Title: MAPK1 (ERK2) proximity labeling by BioID in human HEK293 Flp-In T-REx cells, compared with a GFP control

BioID fuses a bait protein to a promiscuous biotin ligase, which biotinylates proteins within roughly ten nanometres in living cells; these are then captured on streptavidin and identified by mass spectrometry. Here the bait is MAPK1 (ERK2), the kinase at the end of the RAS–RAF–MEK–ERK signalling cascade, expressed from an inducible locus in HEK293 Flp-In T-REx cells. A BioID-tagged GFP, which labels proteins nonspecifically, serves as the background control, and abundances are spectral counts.

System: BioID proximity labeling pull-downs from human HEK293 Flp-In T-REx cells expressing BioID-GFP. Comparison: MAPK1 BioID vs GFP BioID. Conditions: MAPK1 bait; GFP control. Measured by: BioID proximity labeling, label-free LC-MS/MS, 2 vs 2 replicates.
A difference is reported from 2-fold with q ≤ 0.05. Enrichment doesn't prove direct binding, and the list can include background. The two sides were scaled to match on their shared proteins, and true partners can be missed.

Of 3163 proteins compared, 17 were enriched.

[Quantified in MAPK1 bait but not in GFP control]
gene name	name	replicates detected
MAPK1	Mitogen-activated protein kinase 1	2/2
MAP2K2	Dual specificity mitogen-activated protein kinase kinase 2	2/2
RPS6KA6	Ribosomal protein S6 kinase alpha-6	2/2
ZNF462	Zinc finger protein 462	2/2
SESTD1	SEC14 domain and spectrin repeat-containing protein 1	2/2
ZBED1	E3 SUMO-protein ligase ZBED1	2/2
ERF	ETS domain-containing transcription factor ERF	2/2
GRIP1	Glutamate receptor-interacting protein 1	2/2
PTPDC1	Protein tyrosine phosphatase domain-containing protein 1	2/2
PLCH1	1-phosphatidylinositol 4,5-bisphosphate phosphodiesterase eta-1	2/2
YTHDF3	YTH domain-containing family protein 3	2/2
FBRS	Probable fibrosin-1	2/2
TCF3	Transcription factor E2-alpha	2/2
HIVEP2	Transcription factor HIVEP2	2/2
HOXD13	Homeobox protein Hox-D13	2/2
SIRT2	NAD-dependent protein deacetylase sirtuin-2	2/2
CEP295	Centrosomal protein of 295 kDa	2/2

The bait itself heads the list, next to well-known partners in its signalling pathway: the upstream kinase MAP2K2 (MEK2), the downstream kinase RPS6KA6 (an RSK family member) and the transcriptional repressor ERF, a documented ERK substrate. Proximity labeling captures neighbours as well as direct binders, so not every enriched protein necessarily contacts MAPK1.